# Protein abundance in cultured mouse embryonic fibroblasts (1 to 340 of 4087)

Mouse embryonic fibroblasts are connective-tissue cells taken from mouse embryos and grown in culture. They are a common model of a differentiated, non-pluripotent cell and are often used as a comparison for embryonic stem cells. Whole-cell proteins were digested, fractionated by HPLC and quantified without labels by LC-MS/MS.

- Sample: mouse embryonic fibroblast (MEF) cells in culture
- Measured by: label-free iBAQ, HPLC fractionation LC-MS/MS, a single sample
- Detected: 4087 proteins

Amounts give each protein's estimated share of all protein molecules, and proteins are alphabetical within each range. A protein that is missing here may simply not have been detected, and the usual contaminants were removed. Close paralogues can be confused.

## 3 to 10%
Gene	Name
Actg1	Actin, cytoplasmic 2

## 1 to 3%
Gene name	Description
Eef1a1	Elongation factor 1-alpha 1
H3c2	Histone H3.2
Serpinh1	Serpin H1
Vim	Vimentin

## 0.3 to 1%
Symbol	Description
Acta2	Actin, aortic smooth muscle
Actn1	Alpha-actinin-1
Anxa2	Annexin A2
Atp5f1b	ATP synthase F(1) complex catalytic subunit beta, mitochondrial
Calr	Calreticulin
Cfl1	Cofilin-1
Ckap4	Cytoskeleton-associated protein 4
H1-2	Histone H1.2
H2ac20	Histone H2A type 2-C
H2bc18	Histone H2B type 2-B
H3c1	Histone H3.1
H4c1	Histone H4
Hsp90b1	Endoplasmin
Hspa5	Endoplasmic reticulum chaperone BiP
Hspe1	10 kDa heat shock protein, mitochondrial
Lmna	Prelamin-A/C
Mdh2	Malate dehydrogenase, mitochondrial
Myh9	Myosin-9
Myl12b	Myosin regulatory light chain 12B
Myl6	Myosin light polypeptide 6
P4hb	Protein disulfide-isomerase
Pdia3	Protein disulfide-isomerase A3
Ppia	Peptidyl-prolyl cis-trans isomerase A
Prdx1	Peroxiredoxin-1
Rcn3	Reticulocalbin-3
Rpl10	Large ribosomal subunit protein uL16
Rpl12	Large ribosomal subunit protein uL11
Rpl13	Large ribosomal subunit protein eL13
Rpl17	Large ribosomal subunit protein uL22
Rpl18	Large ribosomal subunit protein eL18
Rpl23a	Large ribosomal subunit protein uL23
Rpl26	Large ribosomal subunit protein uL24
Rpl27	Large ribosomal subunit protein eL27
Rpl32	Large ribosomal subunit protein eL32
Rpl38	Large ribosomal subunit protein eL38
Rpl39	Large ribosomal subunit protein eL39
Rpl4	Large ribosomal subunit protein uL4
Rpl5	Large ribosomal subunit protein uL18
Rpl6	Large ribosomal subunit protein eL6
Rpl8	Large ribosomal subunit protein uL2
Rplp1	Large ribosomal subunit protein P1
Rplp2	Large ribosomal subunit protein P2
Rps14	Small ribosomal subunit protein uS11
Rps17	Small ribosomal subunit protein eS17
Rps18	Small ribosomal subunit protein uS13
Rps20	Small ribosomal subunit protein uS10
Rps27a	Ubiquitin-ribosomal protein eS31 fusion protein
Rps28	Small ribosomal subunit protein eS28
Rps4x	Small ribosomal subunit protein eS4
Rps6	Small ribosomal subunit protein eS6
Rps8	Small ribosomal subunit protein eS8
Rpsa	Small ribosomal subunit protein uS2
S100a10	Protein S100-A10
S100a4	Protein S100-A4
Tpm1	Tropomyosin alpha-1 chain
Tuba1a	Tubulin alpha-1A chain
Tubb4b	Tubulin beta-4B chain

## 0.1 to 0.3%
Gene	Name
Actn4	Alpha-actinin-4
Actr2	Actin-related protein 2
Actr3	Actin-related protein 3
Aldh2	Aldehyde dehydrogenase, mitochondrial
Aldoa	Fructose-bisphosphate aldolase A
Anxa1	Annexin A1
Arf1	ADP-ribosylation factor 1
Arf4	ADP-ribosylation factor 4
Arpc1b	Actin-related protein 2/3 complex subunit 1B
Atp5f1a	ATP synthase F(1) complex subunit alpha, mitochondrial
Atp5f1c	ATP synthase F(1) complex subunit gamma, mitochondrial
Atp5f1e	ATP synthase F(1) complex subunit epsilon, mitochondrial
Atp5me	ATP synthase F(0) complex subunit e, mitochondrial
Atp5mf	ATP synthase F(0) complex subunit f, mitochondrial
Atp5mg	ATP synthase F(0) complex subunit g, mitochondrial
Atp5pd	ATP synthase peripheral stalk subunit d, mitochondrial
Atp5pf	ATP synthase peripheral stalk subunit F6, mitochondrial
Atp5po	ATP synthase peripheral stalk subunit OSCP, mitochondrial
Basp1	Brain acid soluble protein 1
Calm3	Calmodulin-3
Calu	Calumenin
Canx	Calnexin
Cnn1	Calponin-1
Cnn2	Calponin-2
Cox4i1	Cytochrome c oxidase subunit 4 isoform 1, mitochondrial
Cox5b	Cytochrome c oxidase subunit 5B, mitochondrial
Cox6b1	Cytochrome c oxidase subunit 6B1
Cox6c	Cytochrome c oxidase subunit 6C
Crip1	Cysteine-rich protein 1
Crip2	Cysteine-rich protein 2
Cs	Citrate synthase, mitochondrial
Csrp1	Cysteine and glycine-rich protein 1
Ctsd	Cathepsin D
Cyb5a	Cytochrome b5
Cyb5r3	NADH-cytochrome b5 reductase 3
Ddost	Dolichyl-diphosphooligosaccharide--protein glycosyltransferase 48 kDa subunit
Dstn	Destrin
Eef1b	Elongation factor 1-beta
Eef1g	Elongation factor 1-gamma
Eef2	Elongation factor 2
Eif4a1	Eukaryotic initiation factor 4A-I
Eif5a	Eukaryotic translation initiation factor 5A-1
Erh	Enhancer of rudimentary homolog
Etfb	Electron transfer flavoprotein subunit beta
Fau	Ubiquitin-like FUBI-ribosomal protein eS30 fusion protein
Flna	Filamin-A
Flnb	Filamin-B
Gapdh	Glyceraldehyde-3-phosphate dehydrogenase
Glud1	Glutamate dehydrogenase 1, mitochondrial
Gnai2	Guanine nucleotide-binding protein G(i) subunit alpha-2
Gnb1	Guanine nucleotide-binding protein G(I)/G(S)/G(T) subunit beta-1
Gnb2	Guanine nucleotide-binding protein G(I)/G(S)/G(T) subunit beta-2
Gng12	Guanine nucleotide-binding protein G(I)/G(S)/G(O) subunit gamma-12
Gpx7	Glutathione peroxidase 7
H1-5	Histone H1.5
Hmga2	High mobility group protein HMGI-C
Hmgb1	High mobility group protein B1
Hmgb2	High mobility group protein B2
Hmgn2	Non-histone chromosomal protein HMG-17
Hnrnpa1	Heterogeneous nuclear ribonucleoprotein A1
Hnrnpa2b1	Heterogeneous nuclear ribonucleoproteins A2/B1
Hnrnpa3	Heterogeneous nuclear ribonucleoprotein A3
Hnrnpab	Heterogeneous nuclear ribonucleoprotein A/B
Hnrnpf	Heterogeneous nuclear ribonucleoprotein F
Hnrnpk	Heterogeneous nuclear ribonucleoprotein K
Hspa8	Heat shock cognate 71 kDa protein
Hspa9	Stress-70 protein, mitochondrial
Hspd1	60 kDa heat shock protein, mitochondrial
Idh2	Isocitrate dehydrogenase [NADP], mitochondrial
Ifitm3	Interferon-induced transmembrane protein 3
Itgb1	Integrin beta-1
Kgd4	Alpha-ketoglutarate dehydrogenase component 4
Lgals1	Galectin-1
Lrrc59	Leucine-rich repeat-containing protein 59
Marcks	Myristoylated alanine-rich C-kinase substrate
Mif	Macrophage migration inhibitory factor
Msn	Moesin
Mtatp8	ATP synthase F(0) complex subunit 8
Mtco2	Cytochrome c oxidase subunit 2
Myadm	Myeloid-associated differentiation marker
Naca	Nascent polypeptide-associated complex subunit alpha
Ndufa4	Cytochrome c oxidase subunit NDUFA4
Npc2	NPC intracellular cholesterol transporter 2
Npm1	Nucleophosmin
Oat	Ornithine aminotransferase, mitochondrial
Pdia4	Protein disulfide-isomerase A4
Pdia5	Protein disulfide-isomerase A5
Pdia6	Protein disulfide-isomerase A6
Phb1	Prohibitin 1
Ppib	Peptidyl-prolyl cis-trans isomerase B
Rab7a	Ras-related protein Rab-7a
Rac1	Ras-related C3 botulinum toxin substrate 1
Rack1	Small ribosomal subunit protein RACK1
Rbm3	RNA-binding protein 3
Rcn1	Reticulocalbin-1
Rpl10a	Large ribosomal subunit protein uL1
Rpl11	Large ribosomal subunit protein uL5
Rpl13a	Large ribosomal subunit protein uL13
Rpl14	Large ribosomal subunit protein eL14
Rpl15	Large ribosomal subunit protein eL15
Rpl18a	Large ribosomal subunit protein eL20
Rpl19	Large ribosomal subunit protein eL19
Rpl21	Large ribosomal subunit protein eL21
Rpl22	Large ribosomal subunit protein eL22
Rpl23	Large ribosomal subunit protein uL14
Rpl27a	Large ribosomal subunit protein uL15
Rpl28	Large ribosomal subunit protein eL28
Rpl29	Large ribosomal subunit protein eL29
Rpl3	Large ribosomal subunit protein uL3
Rpl30	Large ribosomal subunit protein eL30
Rpl31	Large ribosomal subunit protein eL31
Rpl34	Large ribosomal subunit protein eL34
Rpl35	Large ribosomal subunit protein uL29
Rpl36	Large ribosomal subunit protein eL36
Rpl37a	Large ribosomal subunit protein eL43
Rpl7	Large ribosomal subunit protein uL30
Rpl7a	Large ribosomal subunit protein eL8
Rplp0	Large ribosomal subunit protein uL10
Rpn1	Dolichyl-diphosphooligosaccharide--protein glycosyltransferase subunit 1
Rpn2	Dolichyl-diphosphooligosaccharide--protein glycosyltransferase subunit 2
Rps10	Small ribosomal subunit protein eS10
Rps11	Small ribosomal subunit protein uS17
Rps12	Small ribosomal subunit protein eS12
Rps13	Small ribosomal subunit protein uS15
Rps15	Small ribosomal subunit protein uS19
Rps15a	Small ribosomal subunit protein uS8
Rps16	Small ribosomal subunit protein uS9
Rps19	Small ribosomal subunit protein eS19
Rps2	Small ribosomal subunit protein uS5
Rps21	Small ribosomal subunit protein eS21
Rps23	Small ribosomal subunit protein uS12
Rps24	Small ribosomal subunit protein eS24
Rps25	Small ribosomal subunit protein eS25
Rps26	Small ribosomal subunit protein eS26
Rps27	Small ribosomal subunit protein eS27
Rps27l	Small ribosomal subunit protein eS27-like
Rps29	Small ribosomal subunit protein uS14
Rps3	Small ribosomal subunit protein uS3
Rps3a	Small ribosomal subunit protein eS1
Rps7	Small ribosomal subunit protein eS7
Rps9	Small ribosomal subunit protein uS4
S100a11	Protein S100-A11
S100a6	Protein S100-A6
Septin11	Septin-11
Septin2	Septin-2
Septin7	Septin-7
Slc25a5	ADP/ATP translocase 2
Snrpd1	Small nuclear ribonucleoprotein Sm D1
Snrpd3	Small nuclear ribonucleoprotein Sm D3
Sparc	SPARC
Ssr4	Translocon-associated protein subunit delta
Tagln	Transgelin
Tagln2	Transgelin-2
Thy1	Thy-1 membrane glycoprotein
Tmem43	Transmembrane protein 43
Tpm4	Tropomyosin alpha-4 chain
Tpt1	Translationally-controlled tumor protein
Txndc5	Thioredoxin domain-containing protein 5
Ywhaz	14-3-3 protein zeta/delta

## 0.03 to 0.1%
Symbol	Protein
Acaa2	3-ketoacyl-CoA thiolase, mitochondrial
Acadl	Long-chain specific acyl-CoA dehydrogenase, mitochondrial
Acat1	Acetyl-CoA acetyltransferase, mitochondrial
Aco2	Aconitate hydratase, mitochondrial
Anxa6	Annexin A6
Arl6ip5	PRA1 family protein 3
Arpc4	Actin-related protein 2/3 complex subunit 4
Ass1	Argininosuccinate synthase
Atp5pb	ATP synthase peripheral stalk subunit b, mitochondrial
Banf1	Barrier-to-autointegration factor
Cavin1	Caveolae-associated protein 1
Cd81	CD81 antigen
Cltc	Clathrin heavy chain 1
Cnn3	Calponin-3
Cox5a	Cytochrome c oxidase subunit 5A, mitochondrial
Ddx39a	ATP-dependent RNA helicase DDX39A
Ddx3x	ATP-dependent RNA helicase DDX3X
Dld	Dihydrolipoyl dehydrogenase, mitochondrial
Dynll1	Dynein light chain 1, cytoplasmic
Dynlrb1	Dynein light chain roadblock-type 1
Eef1d	Elongation factor 1-delta
Ehd1	EH domain-containing protein 1
Eif1	Eukaryotic translation initiation factor 1
Eno1	Alpha-enolase
Ephx1	Epoxide hydrolase 1
Erp44	Endoplasmic reticulum resident protein 44
Fkbp10	Peptidyl-prolyl cis-trans isomerase FKBP10
Fkbp3	Peptidyl-prolyl cis-trans isomerase FKBP3
Fkbp9	Peptidyl-prolyl cis-trans isomerase FKBP9
Fus	RNA-binding protein FUS
Ganab	Neutral alpha-glucosidase AB
Glipr2	Golgi-associated plant pathogenesis-related protein 1
Got2	Aspartate aminotransferase, mitochondrial
Grn	Progranulin
H1-0	Histone H1.0
H1-1	Histone H1.1
H1-4	Histone H1.4
H2az2	Histone H2A.V
Hadha	Trifunctional enzyme subunit alpha, mitochondrial
Hadhb	Trifunctional enzyme subunit beta, mitochondrial
Hdlbp	Vigilin
Hnrnpa0	Heterogeneous nuclear ribonucleoprotein A0
Hnrnpd	Heterogeneous nuclear ribonucleoprotein D0
Hnrnph1	Heterogeneous nuclear ribonucleoprotein H
Hnrnpl	Heterogeneous nuclear ribonucleoprotein L
Hnrnpu	Heterogeneous nuclear ribonucleoprotein U
Hsd17b12	Very-long-chain 3-oxoacyl-CoA reductase
Hsp90ab1	Heat shock protein HSP 90-beta
Iqgap1	Ras GTPase-activating-like protein IQGAP1
Isg15	Ubiquitin-like protein ISG15
Itm2b	Integral membrane protein 2B
Lasp1	LIM and SH3 domain protein 1
Ldha	L-lactate dehydrogenase A chain
Lgals3	Galectin-3
Lman1	Protein ERGIC-53
Lox	Protein-lysine 6-oxidase
Lpp	Lipoma-preferred partner homolog
Manf	Mesencephalic astrocyte-derived neurotrophic factor
Mydgf	Myeloid-derived growth factor
Myo1c	Unconventional myosin-Ic
Ndufa8	NADH dehydrogenase [ubiquinone] 1 alpha subcomplex subunit 8
Nono	Non-POU domain-containing octamer-binding protein
P4ha1	Prolyl 4-hydroxylase subunit alpha-1
Pabpc1	Polyadenylate-binding protein 1
Pcbp1	Poly(rC)-binding protein 1
Pdlim1	PDZ and LIM domain protein 1
Pdlim5	PDZ and LIM domain protein 5
Pgrmc1	Membrane-associated progesterone receptor component 1
Phb2	Prohibitin-2
Pkm	Pyruvate kinase PKM
Plec	Plectin
Ppic	Peptidyl-prolyl cis-trans isomerase C
Ppp1ca	Serine/threonine-protein phosphatase PP1-alpha catalytic subunit
Prdx2	Peroxiredoxin-2
Prdx4	Peroxiredoxin-4
Prdx5	Peroxiredoxin-5, mitochondrial
Prkcsh	Glucosidase 2 subunit beta
Ptbp1	Polypyrimidine tract-binding protein 1
Rab1a	Ras-related protein Rab-1A
Rab6a	Ras-related protein Rab-6A
Ran	GTP-binding nuclear protein Ran
Rap1b	Ras-related protein Rap-1b
Rcn2	Reticulocalbin-2
Rhoa	Transforming protein RhoA
Rpl22l1	Ribosomal protein eL22-like 1
Rpl24	Large ribosomal subunit protein eL24
Rpl35a	Large ribosomal subunit protein eL33
Rpl9	Large ribosomal subunit protein uL6
Rps5	Small ribosomal subunit protein uS7
Sdha	Succinate dehydrogenase [ubiquinone] flavoprotein subunit, mitochondrial
Sec22b	Vesicle-trafficking protein SEC22b
Sec61b	Protein transport protein Sec61 subunit beta
Sec61g	Protein transport protein Sec61 subunit gamma
Serbp1	SERPINE1 mRNA-binding protein 1
Sfpq	Splicing factor, proline- and glutamine-rich
Shmt2	Serine hydroxymethyltransferase, mitochondrial
Slc25a3	Solute carrier family 25 member 3
Slc25a4	ADP/ATP translocase 1
Snd1	Staphylococcal nuclease domain-containing protein 1
Snrpg	Small nuclear ribonucleoprotein G
Srsf3	Serine/arginine-rich splicing factor 3
Suclg1	Succinate--CoA ligase [ADP/GDP-forming] subunit alpha, mitochondrial
Sumo2	Small ubiquitin-related modifier 2
Tardbp	TAR DNA-binding protein 43
Tln1	Talin-1
Tmed10	Transmembrane emp24 domain-containing protein 10
Tmed9	Transmembrane emp24 domain-containing protein 9
Tubb5	Tubulin beta-5 chain
Tufm	Elongation factor Tu, mitochondrial
Uqcrb	Cytochrome b-c1 complex subunit 7
Uqcrc1	Cytochrome b-c1 complex subunit 1, mitochondrial
Uqcrfs1	Cytochrome b-c1 complex subunit Rieske, mitochondrial
Vcp	Transitional endoplasmic reticulum ATPase
Vdac1	Non-selective voltage-gated ion channel VDAC1
Vdac2	Non-selective voltage-gated ion channel VDAC2
Wdr1	WD repeat-containing protein 1
Ybx1	Y-box-binding protein 1
Ywhae	14-3-3 protein epsilon
Zyx	Zyxin

Alongside histones, ribosomal proteins and cytoplasmic actin, the top of the list carries a typical fibroblast signature. It includes vimentin and the collagen-specific chaperone serpin H1 (HSP47), plus ER chaperones and folding enzymes such as BiP, calreticulin, PDIA3 and protein disulfide-isomerase that handle heavy secretory traffic. Smooth-muscle actin, myosin-9 and tropomyosin-1 point to a contractile, myofibroblast-like character common in cultured fibroblasts.